Membrane proteome of Bacteroides thetaiotaomicron grown with limiting versus replete vitamin B12

Bacteroides thetaiotaomicron is a dominant human gut bacterium that cannot make vitamin B12 and instead scavenges it. It uses several outer-membrane TonB-dependent BtuB transporters, each capped by a surface B12-binding BtuG lipoprotein. The genes for this uptake machinery sit in loci controlled by B12-responsive riboswitches. Cells were grown anaerobically in minimal fructose medium with 0.4 or 40 nM cyanocobalamin, and a crude membrane pellet was collected by ultracentrifugation at two growth stages that are combined here.

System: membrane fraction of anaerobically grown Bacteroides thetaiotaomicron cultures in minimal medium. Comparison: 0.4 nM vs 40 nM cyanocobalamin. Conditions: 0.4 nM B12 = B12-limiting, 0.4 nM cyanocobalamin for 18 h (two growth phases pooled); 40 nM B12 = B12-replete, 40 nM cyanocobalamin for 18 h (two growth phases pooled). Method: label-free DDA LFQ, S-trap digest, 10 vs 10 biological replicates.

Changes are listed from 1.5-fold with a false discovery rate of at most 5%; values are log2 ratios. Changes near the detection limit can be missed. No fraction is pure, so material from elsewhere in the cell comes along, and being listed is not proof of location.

Of 2342 proteins tested, 1 was higher and none lower in “0.4 nM B12” than in “40 nM B12”.

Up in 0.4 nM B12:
gene	name	log2_fold_change	consistent_replicates
BT_1490	YncE family protein	+5.1	10/10

BT_1490, which rises strongly with B12 limitation, is a YncE-family beta-propeller protein from the first B12 uptake locus, and the BtuG lid lipoproteins adopt this fold. Its strong rise fits the relief of riboswitch repression when the vitamin is scarce. Several other uptake-locus proteins fall below detection with ample B12 and so could not be compared.